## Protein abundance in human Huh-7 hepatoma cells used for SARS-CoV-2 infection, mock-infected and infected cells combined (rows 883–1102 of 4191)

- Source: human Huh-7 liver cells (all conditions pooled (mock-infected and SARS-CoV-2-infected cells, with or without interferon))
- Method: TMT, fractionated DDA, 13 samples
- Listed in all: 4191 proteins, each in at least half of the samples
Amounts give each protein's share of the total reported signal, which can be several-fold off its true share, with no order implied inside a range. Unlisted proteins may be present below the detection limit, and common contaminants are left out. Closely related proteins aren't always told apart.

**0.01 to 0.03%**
Actin-binding LIM protein 1 (ABLIM1); 3-ketoacyl-CoA thiolase, peroxisomal (ACAA1); Very long-chain specific acyl-CoA dehydrogenase, mitochondrial (ACADVL); Cytoplasmic aconitate hydratase (ACO1); Low molecular weight phosphotyrosine protein phosphatase (ACP1); Actin-like protein 6A (ACTL6A); Alpha-centractin (ACTR1A); Actin-related protein 2 (ACTR2); Mitochondrial inner membrane m-AAA protease component AFG3L2 (AFG3L2); Aminoacyl tRNA synthase complex-interacting multifunctional protein 2 (AIMP2); Adenylate kinase isoenzyme 1 (AK1); Aldo-keto reductase family 1 member B10 (AKR1B10).
Aldo-keto reductase family 1 member C1 (AKR1C1); 4-trimethylaminobutyraldehyde dehydrogenase (ALDH9A1); Fructose-bisphosphate aldolase C (ALDOC); Alkaline phosphatase, tissue-nonspecific isozyme (ALPL); Adipocyte plasma membrane-associated protein (APMAP); Apolipoprotein E (APOE); ADP-ribosylation factor GTPase-activating protein 1 (ARFGAP1); ADP-ribosylation factor GTPase-activating protein 3 (ARFGAP3); Rho guanine nucleotide exchange factor 16 (ARHGEF16); Actin-related protein 2/3 complex subunit 4 (ARPC4); Actin-related protein 2/3 complex subunit 5 (ARPC5); Copper transport protein ATOX1 (ATOX1).
Sodium/potassium-transporting ATPase subunit beta-3 (ATP1B3); Plasma membrane calcium-transporting ATPase 1 (ATP2B1); Mitochondrial dicarboxylate carrier (B4DLN1); BRCA2 and CDKN1A-interacting protein (BCCIP); Flavin reductase (NADPH) (BLVRB); Basigin (BSG); Transcription factor BTF3 (BTF3); Complement component 1 Q subcomponent-binding protein, mitochondrial (C1QBP); Carbonyl reductase [NADPH] 1 (CBR1); Chromobox protein homolog 1 (CBX1); Cadherin-17 (CDH17); Cyclin-dependent kinase 11B (CDK11B/CDK11A).
CUGBP Elav-like family member 1 (CELF1); Clathrin light chain B (CLTB); Clustered mitochondria homolog (CLUH); UMP-CMP kinase (CMPK1); Calponin-2 (CNN2); 2',3'-cyclic-nucleotide 3'-phosphodiesterase (CNP); Collagen alpha-1(XVIII) chain (COL18A1); Procollagen galactosyltransferase 1 (COLGALT1); Coactosin-like protein (COTL1); Cytochrome c oxidase subunit 6B1 (COX6B1); Cytochrome c oxidase subunit 6C (COX6C); Cleavage and polyadenylation specificity factor subunit 6 (CPSF6).
Citrate synthase, mitochondrial (CS); Casein kinase II subunit beta (CSNK2B); CXXC motif containing zinc binding protein (CZIB); ATP-dependent RNA helicase DDX19A (DDX19A); ATP-dependent RNA helicase DDX24 (DDX24); Probable ATP-dependent RNA helicase DDX6 (DDX6); Exosome complex exonuclease RRP44 (DIS3); DnaJ homolog subfamily B member 1 (DNAJB1); Dynamin-2 (DNM2); Desmoglein-2 (DSG2); Dynein light chain 1, cytoplasmic (DYNLL1); Endothelial differentiation-related factor 1 (EDF1).
Eukaryotic translation initiation factor 1 (EIF1); Eukaryotic translation initiation factor 1A, X-chromosomal (EIF1AX); Eukaryotic initiation factor 4A-III (EIF4A3); Eukaryotic translation initiation factor 4H (EIF4H); Eukaryotic translation initiation factor 6 (EIF6); Ribosomal RNA small subunit methyltransferase NEP1 (EMG1); Erlin-1 (ERLIN1); Oxaloacetate tautomerase FAHD2A, mitochondrial (FAHD2A/FAHD2B); Protein NOXP20 (FAM114A1); Constitutive coactivator of PPAR-gamma-like protein 1 (FAM120A); Protein FAM98A (FAM98A); Formin-binding protein 1-like (FNBP1L).
Galactose mutarotase (GALM); Polypeptide N-acetylgalactosaminyltransferase 2 (GALNT2); Glutamate--cysteine ligase catalytic subunit (GCLC); Glutamate--cysteine ligase regulatory subunit (GCLM); Gamma-glutamyl hydrolase (GGH); Glia maturation factor beta (GMFB); Glucosamine-6-phosphate deaminase 1 (GNPDA1); Golgin subfamily B member 1 (GOLGB1); GTP-binding protein 4 (GTPBP4); Hydroxyacyl-coenzyme A dehydrogenase, mitochondrial (HADH); Host cell factor 1 (HCFC1); Beta-hexosaminidase subunit beta (HEXB).
Heterochromatin protein 1-binding protein 3 (HP1BP3); Isoleucine--tRNA ligase, mitochondrial (IARS2); Interferon-induced protein with tetratricopeptide repeats 2 (IFIT2); Inhibitor of nuclear factor kappa-B kinase-interacting protein (IKBIP); Scaffold protein ILK (ILK); Integrin alpha-6 (ITGA6); Jupiter microtubule associated homolog 2 (JPT2); Kinesin-like protein KIF2C (KIF2C); Mitochondrial proton/calcium exchanger protein (LETM1); DNA ligase 3 (LIG3); Vesicular integral-membrane protein VIP36 (LMAN2); Lipoma-preferred partner (LPP).
Cell growth-regulating nucleolar protein (LYAR); Core histone macro-H2A.2 (MACROH2A2); Mitogen-activated protein kinase 1 (MAPK1); Myristoylated alanine-rich C-kinase substrate (MARCKS); Methylated-DNA--protein-cysteine methyltransferase (MGMT); Protein MIX23 (MIX23); Double-strand break repair protein MRE11 (MRE11); Small ribosomal subunit protein uS5m (MRPS5); Small ribosomal subunit protein uS7m (MRPS7); RNA-binding protein Musashi homolog 1 (MSI1); Protein LYRIC (MTDH); Myb-binding protein 1A (MYBBP1A).
Unconventional myosin-Ic (MYO1C); N-alpha-acetyltransferase 50 (NAA50); Alpha-soluble NSF attachment protein (NAPA); NADH-ubiquinone oxidoreductase 75 kDa subunit, mitochondrial (NDUFS1); Neudesin (NENF); Nuclear factor NF-kappa-B p100 subunit (NFKB2); BOS complex subunit NOMO2 (NOMO2/NOMO1/NOMO3); NPC intracellular cholesterol transporter 2 (NPC2); Vesicle-fusing ATPase (NSF); Nucleobindin-2 (NUCB2); Cleavage and polyadenylation specificity factor subunit 5 (NUDT21); Nuclear pore complex protein Nup214 (NUP214).
Nuclear pore complex protein Nup50 (NUP50); Nuclear pore glycoprotein p62 (NUP62); Nuclear pore complex protein Nup93 (NUP93); Nuclear transport factor 2 (NUTF2); Oxysterol-binding protein 1 (OSBP); Ubiquitin thioesterase OTUB1 (OTUB1); Pterin-4-alpha-carbinolamine dehydratase (PCBD1); Protein RRP5 homolog (PDCD11); Programmed cell death protein 5 (PDCD5); Xaa-Pro dipeptidase (PEPD); Pescadillo homolog (PES1); Prefoldin subunit 2 (PFDN2).
Serine/threonine-protein phosphatase PGAM5, mitochondrial (PGAM5); Presequence protease, mitochondrial (PITRM1); Plakophilin-3 (PKP3); Phospholipase A-2-activating protein (PLAA); Pleckstrin homology domain-containing family A member 5 (PLEKHA5); Procollagen-lysine,2-oxoglutarate 5-dioxygenase 1 (PLOD1); Pinin (PNN); NADPH--cytochrome P450 reductase (POR); Inorganic pyrophosphatase 2, mitochondrial (PPA2); Nuclear inhibitor of protein phosphatase 1 (PPP1R8); Serine/threonine-protein phosphatase 2A catalytic subunit alpha isoform (PPP2CA); Interferon-inducible double-stranded RNA-dependent protein kinase activator A (PRKRA).
U4/U6 small nuclear ribonucleoprotein Prp3 (PRPF3); Pre-mRNA-processing factor 40 homolog A (PRPF40A); Proteasome subunit beta type-2 (PSMB2); Proteasome subunit beta type-5 (PSMB5); 26S proteasome non-ATPase regulatory subunit 14 (PSMD14); 26S proteasome non-ATPase regulatory subunit 6 (PSMD6); 26S proteasome non-ATPase regulatory subunit 7 (PSMD7); Paxillin (PXN); Partner of Y14 and mago (PYM1); Ras-related protein Rab-11B (RAB11B/RAB11A); Ras-related protein Rab-6A (RAB6A); Ras-related C3 botulinum toxin substrate 1 (RAC1/RAC3).
mRNA export factor RAE1 (RAE1); Ras-related protein Ral-A (RALA); Ras-related protein Rap-1b (RAP1B/RAP1BL); RNA-binding protein 39 (RBM39); Reticulocalbin-2 (RCN2); Regucalcin (RGN); Protein XRP2 (RP2); Replication protein A 70 kDa DNA-binding subunit (RPA1); Large ribosomal subunit protein uL24 (RPL26); Large ribosomal subunit protein uL29 (RPL35); Large ribosomal subunit protein eL36 (RPL36); Large ribosomal subunit protein P1 (RPLP1).
Regulation of nuclear pre-mRNA domain-containing protein 1B (RPRD1B); Small ribosomal subunit protein uS19 (RPS15); Ribosomal protein S6 kinase alpha-1 (RPS6KA1); Reticulon-4 (RTN4); Histone deacetylase complex subunit SAP18 (SAP18); SAP domain-containing ribonucleoprotein (SARNP); Succinate dehydrogenase [ubiquinone] flavoprotein subunit, mitochondrial (SDHA); Protein SEC13 homolog (SEC13); Protein transport protein Sec23B (SEC23B); Translocation protein SEC63 homolog (SEC63); Septin-11 (SEPTIN11); SH3 domain-binding glutamic acid-rich-like protein 3 (SH3BGRL3).
Mitochondrial adenyl nucleotide antiporter SLC25A24 (SLC25A24); SAFB-like transcription modulator (SLTM); SWI/SNF-related matrix-associated actin-dependent regulator of chromatin subfamily A member 5 (SMARCA5); U2 small nuclear ribonucleoprotein A' (SNRPA1); U2 small nuclear ribonucleoprotein B'' (SNRPB2); Sorting nexin-1 (SNX1); Sorting nexin-3 (SNX3); Signal recognition particle subunit SRP54 (SRP54); Serine/arginine repetitive matrix protein 1 (SRRM1); Sulfiredoxin-1 (SRXN1); Serine/threonine-protein kinase 26 (STK26); Syntaxin-5 (STX5).
Inactive C-alpha-formylglycine-generating enzyme 2 (SUMF2); TAR DNA-binding protein 43 (TARDBP); Tax1-binding protein 3 (TAX1BP3); Tubulin-folding cofactor B (TBCB); Transcription elongation factor A protein 3 (TCEA3); Protein-glutamine gamma-glutamyltransferase 2 (TGM2); Thymocyte nuclear protein 1 (THYN1); Nucleolysin TIAR (TIAL1); Fructose-2,6-bisphosphatase TIGAR (TIGAR); Tropomyosin 1 (TPM1); Targeting protein for Xklp2 (TPX2); Tubulin--tyrosine ligase-like protein 12 (TTLL12).
Alpha-taxilin (TXLNA); Thioredoxin, mitochondrial (TXN2); Splicing factor U2AF 35 kDa subunit (U2AF1); U2 snRNP-associated SURP motif-containing protein (U2SURP); Ubiquitin-conjugating enzyme E2 N (UBE2N/UBE2NL); Ubiquitin-conjugating enzyme E2 variant 1 (UBE2V1); Ubiquilin-1 (UBQLN1); UDP-glucose:glycoprotein glucosyltransferase 1 (UGGT1); Cytochrome b-c1 complex subunit 7 (UQCRB); Valine--tRNA ligase (VARS1); Vacuolar protein sorting-associated protein 4B (VPS4B); WD repeat-containing protein 43 (WDR43).
Y-box-binding protein 1 (YBX1); Synaptobrevin homolog YKT6 (YKT6); Zinc finger RNA-binding protein (ZFR); Cytoplasmic 60S subunit biogenesis factor ZNF622 (ZNF622).